Sphingomyelin species in untreated human MCF-7 breast cancer cells

Untreated human MCF-7 breast cancer cells were collected at day 0 of a drug time course, and their sphingomyelins were measured by targeted direct-infusion mass spectrometry with differential ion mobility. Each sphingomyelin is named by its N-acyl chain; a sphingosine (18:1;O2) backbone is assumed.

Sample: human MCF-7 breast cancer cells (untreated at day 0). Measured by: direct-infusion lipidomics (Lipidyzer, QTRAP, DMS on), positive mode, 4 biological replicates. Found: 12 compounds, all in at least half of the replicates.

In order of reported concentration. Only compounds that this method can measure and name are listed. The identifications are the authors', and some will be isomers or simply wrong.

1. SM 18:1;O2/16:0
2. SM 18:1;O2/24:1
3. SM 18:1;O2/24:0
4. SM 18:1;O2/26:1
5. SM 18:1;O2/22:0
6. SM 18:1;O2/26:0
7. SM 18:1;O2/20:0
8. SM 18:1;O2/18:0
9. SM 18:1;O2/22:1
10. SM 18:1;O2/14:0
11. SM 18:1;O2/18:1
12. SM 18:1;O2/20:1

SM 16:0 is the most abundant species, followed by the very-long-chain SM 24:1 and SM 24:0. This pattern is the usual one for mammalian cells.